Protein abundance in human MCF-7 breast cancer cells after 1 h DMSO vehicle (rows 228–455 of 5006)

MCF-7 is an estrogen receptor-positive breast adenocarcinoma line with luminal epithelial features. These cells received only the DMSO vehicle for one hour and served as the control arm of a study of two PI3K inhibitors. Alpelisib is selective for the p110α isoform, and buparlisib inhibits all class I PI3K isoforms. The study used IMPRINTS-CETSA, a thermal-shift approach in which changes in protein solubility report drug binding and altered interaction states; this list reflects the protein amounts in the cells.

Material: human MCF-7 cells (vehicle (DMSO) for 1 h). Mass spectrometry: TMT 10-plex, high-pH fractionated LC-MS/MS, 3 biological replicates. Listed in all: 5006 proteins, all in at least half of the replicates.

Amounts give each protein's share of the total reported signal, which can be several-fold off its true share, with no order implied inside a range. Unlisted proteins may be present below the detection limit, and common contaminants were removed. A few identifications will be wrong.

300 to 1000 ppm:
ACIN1 – Apoptotic chromatin condensation inducer in the nucleus
ACO2 – Aconitate hydratase, mitochondrial
ACTR2 – Actin-related protein 2
ACTR3 – Actin-related protein 3
ADAR – Double-stranded RNA-specific adenosine deaminase
AHSA1 – Activator of 90 kDa heat shock protein ATPase homolog 1
AKAP9 – A-kinase anchor protein 9
ALDH18A1 – Delta-1-pyrroline-5-carboxylate synthase
ANP32A – Acidic leucine-rich nuclear phosphoprotein 32 family member A
ANP32B – Acidic leucine-rich nuclear phosphoprotein 32 family member B
ANXA4 – Annexin A4
APEH – Acylamino-acid-releasing enzyme
APRT – Adenine phosphoribosyltransferase
ARHGDIA – Rho GDP-dissociation inhibitor 1
BAG3 – BAG family molecular chaperone regulator 3
BZW1 – eIF5-mimic protein 2
C1QBP – Complement component 1 Q subcomponent-binding protein, mitochondrial
CACYBP – Calcyclin-binding protein
CAD – Multifunctional protein CAD
CANX – Calnexin
CAPN1 – Calpain-1 catalytic subunit
CAPRIN1 – Caprin-1
CAPZB – F-actin-capping protein subunit beta
CBX5 – Chromobox protein homolog 5
CCT7 – T-complex protein 1 subunit eta
CDC37 – Hsp90 co-chaperone Cdc37
CLTA – Clathrin light chain A
COPB1 – Coatomer subunit beta
COPB2 – Coatomer subunit beta'
COPG1 – Coatomer subunit gamma-1
COX4I1 – Cytochrome c oxidase subunit 4 isoform 1, mitochondrial
CPNE3 – Copine-3
CS – Citrate synthase, mitochondrial
CSRP1 – Cysteine and glycine-rich protein 1
CTNNA1 – Catenin alpha-1
DARS1 – Aspartate--tRNA ligase, cytoplasmic
DCTN1 – Dynactin subunit 1
DDX1 – ATP-dependent RNA helicase DDX1
DDX17 – Probable ATP-dependent RNA helicase DDX17
DDX27 – Probable ATP-dependent RNA helicase DDX27
DDX39A – ATP-dependent RNA helicase DDX39A
DDX46 – Probable ATP-dependent RNA helicase DDX46
DLD – Dihydrolipoyl dehydrogenase, mitochondrial
DLST – Dihydrolipoyllysine-residue succinyltransferase component of 2-oxoglutarate dehydrogenase complex, mitochondrial
DNM2 – Dynamin-2
DPP3 – Dipeptidyl peptidase 3
DSTN – Destrin
EEA1 – Early endosome antigen 1
EIF2S1 – Eukaryotic translation initiation factor 2 subunit 1
EIF3A – Eukaryotic translation initiation factor 3 subunit A
EIF3L – Eukaryotic translation initiation factor 3 subunit L
EIF4B – Eukaryotic translation initiation factor 4B
EIF5 – Eukaryotic translation initiation factor 5
EPRS1 – Bifunctional glutamate/proline--tRNA ligase
EPS15L1 – Epidermal growth factor receptor substrate 15-like 1
ERP29 – Endoplasmic reticulum resident protein 29
ETF1 – Eukaryotic peptide chain release factor subunit 1
ETFA – Electron transfer flavoprotein subunit alpha, mitochondrial
ETFB – Electron transfer flavoprotein subunit beta
FBP1 – Fructose-1,6-bisphosphatase 1
FTSJ3 – pre-rRNA 2'-O-ribose RNA methyltransferase FTSJ3
GANAB – Neutral alpha-glucosidase AB
GARS1 – Glycine--tRNA ligase
GART – Trifunctional purine biosynthetic protein adenosine-3
GLO1 – Lactoylglutathione lyase
GNAS – Guanine nucleotide-binding protein G(s) subunit alpha isoforms XLas
GOLGA4 – Golgin subfamily A member 4
GOLGB1 – Golgin subfamily B member 1
GOT2 – Aspartate aminotransferase, mitochondrial
GPD2 – Glycerol-3-phosphate dehydrogenase, mitochondrial
GSTM3 – Glutathione S-transferase Mu 3
GTF2I – General transcription factor II-I
H1-5 – Histone H1.5
H2BC20P – Putative histone H2B type 2-C
HADHB – Trifunctional enzyme subunit beta, mitochondrial
HARS1 – Histidine--tRNA ligase, cytoplasmic
HEXB – Beta-hexosaminidase subunit beta
HK1 – Hexokinase-1
HMGB1 – High mobility group protein B1
HNRNPAB – Heterogeneous nuclear ribonucleoprotein A/B
HNRNPD – Heterogeneous nuclear ribonucleoprotein D0
HNRNPDL – Heterogeneous nuclear ribonucleoprotein D-like
HNRNPF – Heterogeneous nuclear ribonucleoprotein F
HPRT1 – Hypoxanthine-guanine phosphoribosyltransferase
HSD17B10 – 3-hydroxyacyl-CoA dehydrogenase type-2
ILF2 – Interleukin enhancer-binding factor 2
IMMT – MICOS complex subunit MIC60
IMPDH2 – Inosine-5'-monophosphate dehydrogenase 2
IPO5 – Importin-5
JUP – Junction plakoglobin
KARS1 – Lysine--tRNA ligase
KHSRP – Far upstream element-binding protein 2
KPNA2 – Importin subunit alpha-1
KTN1 – Kinectin
LAP3 – Cytosol aminopeptidase
LARP1 – La-related protein 1
LGALS3 – Galectin-3
LMNB2 – Lamin-B2
LRRFIP1 – Leucine-rich repeat flightless-interacting protein 1
MACROH2A1 – Core histone macro-H2A.1
MCM2 – DNA replication licensing factor MCM2
MCM3 – DNA replication licensing factor MCM3
MCM4 – DNA replication licensing factor MCM4
MCM6 – DNA replication licensing factor MCM6
MCM7 – DNA replication licensing factor MCM7
MDH1 – Malate dehydrogenase, cytoplasmic
MYH10 – Myosin-10
MYL6 – Myosin light polypeptide 6
MYO1B – Unconventional myosin-Ib
MYO6 – Unconventional myosin-VI
NAA15 – N-alpha-acetyltransferase 15, NatA auxiliary subunit
NAMPT – Nicotinamide phosphoribosyltransferase
NOLC1 – Nucleolar and coiled-body phosphoprotein 1
NQO1 – NAD(P)H dehydrogenase [quinone] 1
NSF – Vesicle-fusing ATPase
NUDC – Nuclear migration protein nudC
NUTF2 – Nuclear transport factor 2
PAICS – Bifunctional phosphoribosylaminoimidazole carboxylase/phosphoribosylaminoimidazole succinocarboxamide synthetase
PCBP2 – Poly(rC)-binding protein 2
PDIA6 – Protein disulfide-isomerase A6
PGAM1 – Phosphoglycerate mutase 1
PHB1 – Prohibitin 1
PHB2 – Prohibitin-2
PPA2 – Inorganic pyrophosphatase 2, mitochondrial
PPL – Periplakin
PPM1G – Protein phosphatase 1G
PPP1CA – Serine/threonine-protein phosphatase PP1-alpha catalytic subunit
PPP2R1A – Serine/threonine-protein phosphatase 2A 65 kDa regulatory subunit A alpha isoform
PPP6R3 – Serine/threonine-protein phosphatase 6 regulatory subunit 3
PRDX3 – Thioredoxin-dependent peroxide reductase, mitochondrial
PRDX5 – Peroxiredoxin-5, mitochondrial
PRPF19 – Pre-mRNA-processing factor 19
PSMA1 – Proteasome subunit alpha type-1
PSMA3 – Proteasome subunit alpha type-3
PSMA4 – Proteasome subunit alpha type-4
PSMA5 – Proteasome subunit alpha type-5
PSMA7 – Proteasome subunit alpha type-7
PSMC1 – 26S proteasome regulatory subunit 4
PSMC5 – 26S proteasome regulatory subunit 8
PSMC6 – 26S proteasome regulatory subunit 10B
PSMD1 – 26S proteasome non-ATPase regulatory subunit 1
PSMD11 – 26S proteasome non-ATPase regulatory subunit 11
PSMD13 – 26S proteasome non-ATPase regulatory subunit 13
PSMD2 – 26S proteasome non-ATPase regulatory subunit 2
PSMD6 – 26S proteasome non-ATPase regulatory subunit 6
PTGES3 – Prostaglandin E synthase 3
PUF60 – Poly(U)-binding-splicing factor PUF60
PYGB – Glycogen phosphorylase, brain form
RAB7A – Ras-related protein Rab-7a
RAN – GTP-binding nuclear protein Ran
RANBP2 – E3 SUMO-protein ligase RanBP2
RANGAP1 – Ran GTPase-activating protein 1
RARS1 – Arginine--tRNA ligase, cytoplasmic
RBBP7 – Histone-binding protein RBBP7
RDX – Radixin
RNH1 – Ribonuclease inhibitor
RPL10 – Large ribosomal subunit protein uL16
RPL10A – Large ribosomal subunit protein uL1
RPL12 – Large ribosomal subunit protein uL11
RPL13 – Large ribosomal subunit protein eL13
RPL17 – Large ribosomal subunit protein uL22
RPL23 – Large ribosomal subunit protein uL14
RPL23A – Large ribosomal subunit protein uL23
RPL24 – Large ribosomal subunit protein eL24
RPN1 – Dolichyl-diphosphooligosaccharide--protein glycosyltransferase subunit 1
RPS11 – Small ribosomal subunit protein uS17
RPS12 – Small ribosomal subunit protein eS12
RPS16 – Small ribosomal subunit protein uS9
RPS7 – Small ribosomal subunit protein eS7
RPS9 – Small ribosomal subunit protein uS4
RPSA – Small ribosomal subunit protein uS2
RSL1D1 – Ribosomal L1 domain-containing protein 1
RTCB – RNA-splicing ligase RtcB homolog
RUVBL1 – RuvB-like 1
RUVBL2 – RuvB-like 2
SAE1 – SUMO-activating enzyme subunit 1
SEC31A – Protein transport protein Sec31A
SEPTIN9 – Septin-9
SERBP1 – SERPINE1 mRNA-binding protein 1
SERPINH1 – Serpin H1
SF3A1 – Splicing factor 3A subunit 1
SFN – 14-3-3 protein sigma
SHMT2 – Serine hydroxymethyltransferase, mitochondrial
SKP1 – S-phase kinase-associated protein 1
SLC25A24 – Mitochondrial adenyl nucleotide antiporter SLC25A24
SLC25A3 – Solute carrier family 25 member 3
SLC3A2 – Amino acid transporter heavy chain SLC3A2
SMC1A – Structural maintenance of chromosomes protein 1A
SMC3 – Structural maintenance of chromosomes protein 3
SOD1 – Superoxide dismutase [Cu-Zn]
SRP72 – Signal recognition particle subunit SRP72
SRRM2 – Serine/arginine repetitive matrix protein 2
SRSF1 – Serine/arginine-rich splicing factor 1
SRSF3 – Serine/arginine-rich splicing factor 3
SSRP1 – FACT complex subunit SSRP1
ST13 – Hsc70-interacting protein
STMN1 – Stathmin
SUCLG2 – Succinate--CoA ligase [GDP-forming] subunit beta, mitochondrial
SUPT16H – FACT complex subunit SPT16
SYNCRIP – Heterogeneous nuclear ribonucleoprotein Q
TARS1 – Threonine--tRNA ligase 1, cytoplasmic
TCOF1 – Treacle protein
TMOD3 – Tropomodulin-3
TMPO – Lamina-associated polypeptide 2, isoform alpha
TMSB4X – Thymosin beta-4
TNPO1 – Transportin-1
TOMM70 – Mitochondrial import receptor subunit TOM70
TPM3 – Tropomyosin alpha-3 chain
TPT1 – Translationally-controlled tumor protein
TXN – Thioredoxin
TXNDC5 – Thioredoxin domain-containing protein 5
U2AF2 – Splicing factor U2AF 65 kDa subunit
UBA2 – SUMO-activating enzyme subunit 2
UBE2V1 – Ubiquitin-conjugating enzyme E2 variant 1
UBR4 – E3 ubiquitin-protein ligase UBR4
UGP2 – UTP--glucose-1-phosphate uridylyltransferase
UNC45A – Protein unc-45 homolog A
UPF1 – Regulator of nonsense transcripts 1
UQCRC1 – Cytochrome b-c1 complex subunit 1, mitochondrial
UQCRC2 – Cytochrome b-c1 complex subunit 2, mitochondrial
USP5 – Ubiquitin carboxyl-terminal hydrolase 5
USP7 – Ubiquitin carboxyl-terminal hydrolase 7
VPS35 – Vacuolar protein sorting-associated protein 35
XPO1 – Exportin-1
XPOT – Exportin-T
YARS1 – Tyrosine--tRNA ligase, cytoplasmic
YWHAB – 14-3-3 protein beta/alpha
YWHAH – 14-3-3 protein eta